MXAN_3134, GAF domain-containing protein, Myxococcus xanthus [Q1D7N6]

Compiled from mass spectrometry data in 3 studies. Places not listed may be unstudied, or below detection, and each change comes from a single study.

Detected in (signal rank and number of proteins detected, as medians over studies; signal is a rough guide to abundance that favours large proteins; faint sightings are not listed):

• cultured cells | rank 1700 of 4300 (3 studies, 1300 to 1800)

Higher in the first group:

• exponentially growing suspension cultures of Myxococcus xanthus DK1622 in CTT medium | ddiA deletion vs wild type | 2.5-fold (n=4)
• exponentially growing suspension cultures of Myxococcus xanthus DK1622 in CTT medium | ddiA deletion vs wild type, both treated with mitomycin C for 5 h | 1.9-fold (n=4)